## Phe-Thr

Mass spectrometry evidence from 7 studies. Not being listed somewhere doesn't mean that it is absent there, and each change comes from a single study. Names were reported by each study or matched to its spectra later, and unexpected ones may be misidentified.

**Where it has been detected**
cultured cells (Eggerthella lenta)	1 study
cultured cells (Fusobacterium nucleatum)	1 study
liver (Homo sapiens)	1 study
jejunum lumen (Homo sapiens)	1 study
intestinal lumen (Homo sapiens)	1 study
stool (Homo sapiens)	1 study
cecal contents (Mus musculus)	1 study
cecal contents (Mus musculus with Eggerthella lenta)	1 study
large intestine contents (Mus musculus)	1 study
large intestine contents (Mus musculus with Eggerthella lenta)	1 study
small intestine contents (Mus musculus)	1 study
small intestine contents (Mus musculus with Eggerthella lenta)	1 study
cultured cells (Veillonella parvula)	1 study
feces (microbial community with Homo sapiens)	1 study

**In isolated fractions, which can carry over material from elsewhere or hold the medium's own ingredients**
cultured cells, culture medium (Veillonella parvula)	1 study

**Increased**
feces of infants and young children | age 6 months vs birth | 2.1× (n=40)
feces of infants and young children | age 24 months vs birth | 2.1× (n=40)

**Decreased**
spent culture medium of Veillonella parvula grown anaerobically in SK medium | lactate plus nitrate vs nitrate alone | 1.8× (n=3)
anaerobic liquid cultures of Eggerthella lenta (cells and medium) | 48 h vs 6 h of growth in CHG-R medium | 1.5× (n=3)